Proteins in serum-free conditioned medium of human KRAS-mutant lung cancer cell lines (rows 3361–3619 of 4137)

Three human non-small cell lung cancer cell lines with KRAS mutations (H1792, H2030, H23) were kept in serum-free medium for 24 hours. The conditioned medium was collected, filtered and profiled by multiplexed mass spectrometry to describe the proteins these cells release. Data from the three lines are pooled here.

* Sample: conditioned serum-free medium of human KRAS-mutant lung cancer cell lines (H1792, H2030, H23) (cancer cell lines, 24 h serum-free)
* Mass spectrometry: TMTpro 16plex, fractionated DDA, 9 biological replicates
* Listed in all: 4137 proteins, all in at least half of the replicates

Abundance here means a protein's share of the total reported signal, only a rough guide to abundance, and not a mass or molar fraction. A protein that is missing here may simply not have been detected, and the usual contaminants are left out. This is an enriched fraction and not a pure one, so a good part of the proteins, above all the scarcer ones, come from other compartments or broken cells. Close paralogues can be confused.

Rank	Gene	Accession	Share (ppm)	Seen in	Annotated in
3361	COL5A3	P25940	21	9/9	secreted and extracellular space
3362	CPQ	Q9Y646	21	9/9	endoplasmic reticulum and Golgi
3363	CHCHD2	Q9Y6H1	21	9/9	nucleus and mitochondrion
3364	BRCC3	P46736	21	9/9	nucleus and cytoplasm
3365	LYN	P07948	21	9/9	cell membrane and nucleus
3366	CHTOP	Q9Y3Y2	21	9/9	nucleus and nucleolus
3367	IFIT3	O14879	21	9/9	cytoplasm and mitochondrion
3368	VPS37C	A5D8V6	21	9/9	late endosome membrane
3369	GSTK1	Q9Y2Q3	21	9/9	peroxisome
3370	MKLN1	Q9UL63	21	9/9	cytoplasm and cytosol
3371	SMCHD1	A6NHR9	21	9/9	chromosome
3372	PTGDS	P41222	21	9/9	rough endoplasmic reticulum and nucleus
3373	UBE4A	Q14139	21	9/9	cytoplasm
3374	PRIM2	P49643	21	9/9	
3375	MORC2	Q9Y6X9	21	6/9	nucleus and cytoplasm
3376	CUSTOS	Q96C57	21	6/9	nucleus
3377	YY1	P25490	21	9/9	nucleus
3378	CHST10	O43529	21	9/9	Golgi
3379	SUMF1	Q8NBK3	21	9/9	endoplasmic reticulum
3380	COPS9	Q8WXC6	21	9/9	nucleus and cytoplasm
3381	SELENOM	Q8WWX9	21	9/9	cytoplasm and perinuclear region
3382	DHX8	Q14562	21	9/9	nucleus
3383	CDK9	P50750	21	9/9	nucleus and cytoplasm
3384	COMMD3	Q9UBI1	21	9/9	cytoplasm and nucleus
3385	SCARB2	Q14108	21	9/9	lysosome
3386	BSDC1	Q9NW68	21	9/9	
3387	H6PD	O95479	21	9/9	endoplasmic reticulum
3388	RFTN1	Q14699	21	9/9	cell membrane and cytoplasm
3389	AFAP1	Q8N556	21	6/9	cytoplasm and cytoskeleton
3390	PGAM1	P18669	21	9/9	
3391	VPS11	Q9H270	21	9/9	endosome and late endosome membrane
3392	PYGO2	Q9BRQ0	20	9/9	nucleus
3393	CTBP1	Q13363	20	6/9	cytoplasm and nucleus
3394	CRNKL1	Q9BZJ0	20	9/9	nucleus
3395	ERCC6L	Q2NKX8	20	9/9	chromosome and centromere
3396	THOC7	Q6I9Y2	20	9/9	cytoplasm and nucleus
3397	AKT2	P31751	20	9/9	cytoplasm and nucleus
3398	SPC25	Q9HBM1	20	6/9	nucleus and chromosome
3399	TSC22D4	Q9Y3Q8	20	9/9	nucleus and cytoplasm
3400	DDX19B	Q9UMR2	20	6/9	cytoplasm and nucleus
3401	CA12	O43570	20	9/9	membrane and cell membrane
3402	BPTF	Q12830	20	9/9	cytoplasm and nucleus
3403	MXRA5	Q9NR99	20	6/9	secreted
3404	SRC	P12931	20	9/9	cell membrane and mitochondrion
3405	PRPF38B	Q5VTL8	20	9/9	nucleus
3406	ARFIP2	P53365	20	9/9	Golgi
3407	WAPL	Q7Z5K2	20	6/9	nucleus and chromosome
3408	ITSN2	Q9NZM3	20	9/9	cytoplasm
3409	LYPD3	O95274	20	9/9	cell membrane
3410	LARP4	Q71RC2	20	9/9	cytoplasm and stress granule
3411	SNX17	Q15036	20	9/9	cytoplasm and early endosome
3412	RHOG	P84095	20	9/9	cell membrane
3413	NFYB	P25208	20	9/9	nucleus
3414	THY1	P04216	20	9/9	cell membrane
3415	GGPS1	O95749	20	6/9	cytoplasm and perinuclear region
3416	KIN	O60870	20	9/9	nucleus and cytoplasm
3417	ADO	Q96SZ5	20	6/9	
3418	NSMAF	Q92636	20	6/9	
3419	ATP6V1D	Q9Y5K8	20	9/9	membrane and cytoplasmic vesicle
3420	TP53RK	Q96S44	20	9/9	cytoplasm and nucleus
3421	ANKRD28	O15084	20	9/9	nucleus and nucleoplasm
3422	ITPRID2	P28290	20	9/9	cytoplasm
3423	ARFGEF1	Q9Y6D6	20	6/9	cytoplasm and perinuclear region
3424	MPHOSPH8	Q99549	20	9/9	nucleus and chromosome
3425	CIP2A	Q8TCG1	20	9/9	cytoplasm and chromosome
3426	TPBG	Q13641	20	9/9	cell membrane
3427	GPX3	P22352	20	9/9	secreted
3428	KIF2C	Q99661	20	9/9	cytoplasm and cytoskeleton
3429	MRPL1	Q9BYD6	20	9/9	mitochondrion
3430	ARMC10	Q8N2F6	20	9/9	endoplasmic reticulum and mitochondrion
3431	MBP	P02686	20	9/9	myelin membrane and nucleus
3432	XIAP	P98170	20	9/9	cytoplasm and nucleus
3433	FLRT3	Q9NZU0	20	9/9	cell membrane and presynaptic cell membrane
3434	GEMIN4	P57678	20	9/9	cytoplasm and nucleus
3435	STIM1	Q13586	20	9/9	cell membrane and endoplasmic reticulum
3436	ENPP2	Q13822	20	6/9	secreted
3437	SLITRK6	Q9H5Y7	20	9/9	cell membrane
3438	CADM4	Q8NFZ8	20	9/9	membrane
3439	ELFN1	P0C7U0	20	9/9	membrane and cell projection
3440	F13A1	P00488	20	9/9	cytoplasm and secreted
3441	SH3BP4	Q9P0V3	20	6/9	membrane and clathrin-coated pit
3442	NECAP1	Q8NC96	19	9/9	cytoplasmic vesicle and clathrin-coated vesicle membrane
3443	CMTR1	Q8N1G2	19	6/9	nucleus
3444	SHFL	Q9NUL5	19	9/9	cytoplasm and nucleus
3445	TBC1D5	Q92609	19	6/9	endosome membrane and cytoplasmic vesicle
3446	KIAA0319L	Q8IZA0	19	6/9	cytoplasmic granule membrane and Golgi
3447	NPY	P01303	19	9/9	secreted and cytoplasmic vesicle
3448	RABEPK	Q7Z6M1	19	6/9	cytoplasm and endosome membrane
3449	STX4	Q12846	19	6/9	cell membrane and cell projection
3450	C11orf98	E9PRG8	19	9/9	
3451	MITD1	Q8WV92	19	9/9	late endosome membrane and midbody
3452	PATL1	Q86TB9	19	9/9	cytoplasm and p-body
3453	RANBP9	Q96S59	19	9/9	cytoplasm and nucleus
3454	CWC22	Q9HCG8	19	9/9	nucleus
3455	MTMR2	Q13614	19	9/9	cytoplasm and early endosome membrane
3456	PWP2	Q15269	19	9/9	nucleus and nucleolus
3457	PCDH10	Q9P2E7	19	6/9	cell membrane
3458	MARK2	Q7KZI7	19	9/9	cell membrane and cytoplasm
3459	PRPSAP2	O60256	19	9/9	
3460	ATP6V0D1	P61421	19	9/9	membrane and lysosome
3461	RRP8	O43159	19	6/9	nucleus and nucleolus
3462	PTPRG	P23470	19	6/9	membrane
3463	ATP2B1	P20020	19	9/9	cell membrane and basolateral cell membrane
3464	LRP6	O75581	19	6/9	cell membrane and endoplasmic reticulum
3465	PRSS8	Q16651	19	9/9	cell membrane and secreted
3466	MID1	O15344	19	6/9	cytoplasm and cytoskeleton
3467	GATC	O43716	19	6/9	mitochondrion
3468	SDSL	Q96GA7	19	9/9	
3469	RAB11FIP5	Q9BXF6	19	6/9	cytoplasm and recycling endosome membrane
3470	DNAJC21	Q5F1R6	19	9/9	cytoplasm and nucleus
3471	CD63	P08962	19	9/9	cell membrane and lysosome
3472	MVB12A	Q96EY5	19	9/9	cytoplasm and nucleus
3473	CHD1	O14646	19	6/9	nucleus and cytoplasm
3474	TTYH3	Q9C0H2	19	9/9	cell membrane
3475	ELMO2	Q96JJ3	19	9/9	cytoplasm and cytosol
3476	POM121C	A8CG34	19	6/9	nucleus and nuclear pore complex
3477	FAM177A1	Q8N128	19	9/9	
3478	CDC123	O75794	18	6/9	cytoplasm
3479	MEA1	Q16626	18	9/9	
3480	THOC5	Q13769	18	6/9	nucleus and cytoplasm
3481	CGGBP1	Q9UFW8	18	9/9	nucleus
3482	SARS2	Q9NP81	18	9/9	mitochondrion
3483	CCNH	P51946	18	9/9	nucleus
3484	PDGFRB	P09619	18	9/9	cell membrane and cytoplasmic vesicle
3485	TNFRSF10A	O00220	18	9/9	cell membrane and membrane raft
3486	PPP1R35	Q8TAP8	18	9/9	cytoplasm and cytoskeleton
3487	SEC61B	P60468	18	9/9	endoplasmic reticulum
3488	VPS36	Q86VN1	18	9/9	cytoplasm and endosome
3489	SUDS3	Q9H7L9	18	6/9	nucleus
3490	HSPA6	P17066	18	9/9	
3491	STRN4	Q9NRL3	18	6/9	cytoplasm
3492	HADHA	P40939	18	9/9	mitochondrion
3493	TXNRD3	Q86VQ6	18	9/9	cytoplasm and nucleus
3494	YJU2	Q9BW85	18	9/9	nucleus
3495	ATP2A2	P16615	18	9/9	endoplasmic reticulum and sarcoplasmic reticulum membrane
3496	TSC22D1	Q15714	18	6/9	cytoplasm and nucleus
3497	ESS2	Q96DF8	18	9/9	nucleus
3498	CARMIL1	Q5VZK9	18	6/9	cytoplasm and cytoskeleton
3499	FDFT1	P37268	18	9/9	endoplasmic reticulum
3500	LBH	Q53QV2	18	9/9	nucleus and cytoplasm
3501	CAMK2G	Q13555	18	9/9	sarcoplasmic reticulum membrane
3502	LRRC57	Q8N9N7	18	9/9	membrane
3503	GCC2	Q8IWJ2	18	6/9	cytoplasm and Golgi
3504	CA13	Q8N1Q1	18	9/9	
3505	RARRES2	Q99969	18	9/9	secreted
3506	RABEP2	Q9H5N1	18	6/9	cytoplasm and early endosome
3507	FIBP	O43427	18	9/9	nucleus and endomembrane system
3508	SPESP1	Q6UW49	18	6/9	cytoplasmic vesicle and secretory vesicle
3509	SHCBP1	Q8NEM2	18	9/9	midbody and cytoplasm
3510	SCAMP1	O15126	18	9/9	Golgi and recycling endosome membrane
3511	FAF2	Q96CS3	18	6/9	cytoplasm and lipid droplet
3512	ABHD14A	Q9BUJ0	18	6/9	cytoplasm and membrane
3513	NHSL3	Q9P206	18	6/9	
3514	RTN3	O95197	18	6/9	endoplasmic reticulum and Golgi
3515	EIF4E2	O60573	18	9/9	cytoplasm and p-body
3516	GALT	P07902	18	6/9	
3517	UBE2L5	A0A1B0GUS4	18	9/9	
3518	INTS3	Q68E01	18	6/9	nucleus and cytoplasm
3519	EPS8	Q12929	18	9/9	cytoplasm and cell cortex
3520	CDA	P32320	18	6/9	
3521	ANKRD50	Q9ULJ7	18	9/9	endosome
3522	SERINC5	Q86VE9	18	9/9	cell membrane and cytoplasm
3523	QPRT	Q15274	18	6/9	
3524	HACD3	Q9P035	18	9/9	endoplasmic reticulum
3525	IL7R	P16871	18	9/9	cell membrane and secreted
3526	PPP1R10	Q96QC0	18	9/9	nucleus and chromosome
3527	GSK3A	P49840	18	9/9	
3528	PRKRA	O75569	17	6/9	cytoplasm and perinuclear region
3529	HPF1	Q9NWY4	17	9/9	chromosome and nucleus
3530	DOCK7	Q96N67	17	6/9	cell projection and axon
3531	WDR18	Q9BV38	17	6/9	nucleus and nucleolus
3532	ACOT9	Q9Y305	17	6/9	mitochondrion
3533	COG4	Q9H9E3	17	9/9	cytoplasm and cytosol
3534	CLPB	Q9H078	17	9/9	mitochondrion
3535	POLA1	P09884	17	9/9	nucleus and cytoplasm
3536	MIOS	Q9NXC5	17	9/9	lysosome
3537	LRRC17	Q8N6Y2	17	9/9	secreted and extracellular space
3538	GOLGA7	Q7Z5G4	17	9/9	Golgi
3539	TBL2	Q9Y4P3	17	6/9	
3540	NXT1	Q9UKK6	17	6/9	nucleus and cytoplasm
3541	SH3BGRL2	Q9UJC5	17	9/9	nucleus
3542	SOWAHC	Q53LP3	17	9/9	
3543	ITM2C	Q9NQX7	17	6/9	lysosome and cell membrane
3544	PDCD4	Q53EL6	17	9/9	nucleus and cytoplasm
3545	BCL2L1	Q07817	17	9/9	mitochondrion and cytoplasmic vesicle
3546	ABHD11	Q8NFV4	17	9/9	mitochondrion
3547	TAF7	Q15545	17	9/9	nucleus
3548	GOLGA2	Q08379	17	9/9	Golgi and endoplasmic reticulum
3549	REXO4	Q9GZR2	17	6/9	nucleus and nucleolus
3550	CTDP1	Q9Y5B0	17	6/9	nucleus and cytoplasm
3551	COMMD6	Q7Z4G1	17	6/9	nucleus and cytoplasm
3552	C19orf25	Q9UFG5	17	9/9	
3553	PHKA1	P46020	17	6/9	cell membrane
3554	RSBN1L	Q6PCB5	17	6/9	nucleus
3555	KRT19	P08727	17	9/9	
3556	PPP6R1	Q9UPN7	17	9/9	cytoplasm
3557	CHP1	Q99653	17	6/9	nucleus and cytoplasm
3558	ATF1	P18846	17	6/9	nucleus
3559	SKIC3	Q6PGP7	17	6/9	cytoplasm and nucleus
3560	MNAT1	P51948	17	9/9	nucleus
3561	MRPL39	Q9NYK5	17	9/9	mitochondrion
3562	ATG4B	Q9Y4P1	17	9/9	cytoplasm and cytosol
3563	AURKA	O14965	17	6/9	cytoplasm and cytoskeleton
3564	VAMP7	P51809	17	6/9	cytoplasmic vesicle and secretory vesicle membrane
3565	WASH2P	Q6VEQ5	17	6/9	early endosome membrane and recycling endosome membrane
3566	NEDD1	Q8NHV4	17	6/9	cytoplasm and cytoskeleton
3567	CIB1	Q99828	17	9/9	membrane and cell membrane
3568	PPP2R1B	P30154	17	9/9	
3569	ADAMTS15	Q8TE58	17	6/9	secreted and extracellular space
3570	BOLA3	Q53S33	17	6/9	mitochondrion
3571	SLC38A2	Q96QD8	17	9/9	cell membrane
3572	TOR3A	Q9H497	17	9/9	cytoplasm and endoplasmic reticulum
3573	LYSMD2	Q8IV50	17	6/9	
3574	ENSEMBL:ENSBTAP00000014147	ENSEMBL:ENSBTAP00000014147	17	9/9	
3575	WFS1	O76024	17	9/9	endoplasmic reticulum and cytoplasmic vesicle
3576	TMEM165	Q9HC07	17	9/9	Golgi
3577	INPPL1	O15357	17	9/9	cytoplasm and cytosol
3578	CNOT7	Q9UIV1	17	9/9	nucleus and cytoplasm
3579	PPIL2	Q13356	17	6/9	nucleus
3580	GSTT2B	P0CG30	17	6/9	cytoplasm and cytosol
3581	MX1	P20591	17	9/9	cytoplasm and endoplasmic reticulum
3582	TRIM33	Q9UPN9	16	9/9	nucleus
3583	SLX9	Q9NSI2	16	6/9	nucleus and nucleolus
3584	ATF7IP	Q6VMQ6	16	9/9	nucleus
3585	RNF13	O43567	16	6/9	endoplasmic reticulum and late endosome membrane
3586	COA7	Q96BR5	16	6/9	mitochondrion
3587	PDPR	Q8NCN5	16	9/9	mitochondrion
3588	KCMF1	Q9P0J7	16	9/9	cytoplasm and late endosome
3589	PRMT6	Q96LA8	16	9/9	nucleus
3590	NMNAT1	Q9HAN9	16	9/9	nucleus
3591	ZNF330	Q9Y3S2	16	6/9	nucleus and nucleolus
3592	CD40	P25942	16	9/9	cell membrane and secreted
3593	DDX50	Q9BQ39	16	6/9	nucleus and nucleolus
3594	ST3GAL4	Q11206	16	6/9	Golgi and secreted
3595	ACTR1B	P42025	16	9/9	cytoplasm and cytoskeleton
3596	COX7A2	P14406	16	9/9	mitochondrion
3597	MPG	P29372	16	9/9	cytoplasm and mitochondrion
3598	ASAP1	Q9ULH1	16	9/9	cytoplasm and membrane
3599	CDC40	O60508	16	9/9	nucleus
3600	CCDC112	Q8NEF3	16	6/9	cytoplasm and cytoskeleton
3601	DDX54	Q8TDD1	16	9/9	nucleus and nucleolus
3602	RANGRF	Q9HD47	16	6/9	nucleus and cytoplasm
3603	PTTG1IP	P53801	16	9/9	membrane and cytoplasm
3604	VPS33A	Q96AX1	16	6/9	cytoplasmic vesicle and late endosome membrane
3605	NOC4L	Q9BVI4	16	9/9	nucleus and nucleolus
3606	COMMD1	Q8N668	16	9/9	nucleus and cytoplasm
3607	RPL36AL	Q969Q0	16	6/9	cytoplasm
3608	TST	Q16762	16	6/9	mitochondrion
3609	SEC14L2	O76054	16	6/9	cytoplasm and nucleus
3610	RELCH	Q9P260	16	9/9	recycling endosome and Golgi
3611	IL27RA	Q6UWB1	16	9/9	membrane
3612	NAA30	Q147X3	16	6/9	cytoplasm and nucleus
3613	MIER1	Q8N108	16	9/9	nucleus and cytoplasm
3614	COL2A1	P02458	16	9/9	secreted and extracellular space
3615	FAM32A	Q9Y421	16	6/9	nucleus
3616	ENSEMBL:ENSBTAP00000024466	ENSEMBL:ENSBTAP00000024466	16	6/9	
3617	UBR5	O95071	16	9/9	nucleus and cytoplasm
3618	SETD7	Q8WTS6	16	9/9	nucleus and chromosome
3619	LRATD2	Q96KN1	16	9/9	